**CHLRE_02g075700v5 – Ribosomal protein L19, Chlamydomonas reinhardtii**

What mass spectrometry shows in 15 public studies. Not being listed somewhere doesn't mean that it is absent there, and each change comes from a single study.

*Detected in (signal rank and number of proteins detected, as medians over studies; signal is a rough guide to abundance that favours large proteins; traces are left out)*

• cultured cells — rank 220 of 2600 (11 studies, middle half 160 to 440)

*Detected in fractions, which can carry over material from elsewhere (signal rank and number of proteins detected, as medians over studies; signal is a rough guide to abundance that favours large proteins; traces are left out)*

• cultured cells, nucleus — rank 51 of 460 (1 study)
• culture medium — rank 120 of 450 (1 study)
• cultured cells, thylakoids — rank 270 of 2200 (1 study)
• cultured cells, membranes — rank 390 of 1800 (1 study)

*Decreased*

• very low CO2 (24 h) vs high CO2, in wild type — Chlamydomonas reinhardtii CC-4349 cells grown photoautotrophically — 1.6-fold (n=6)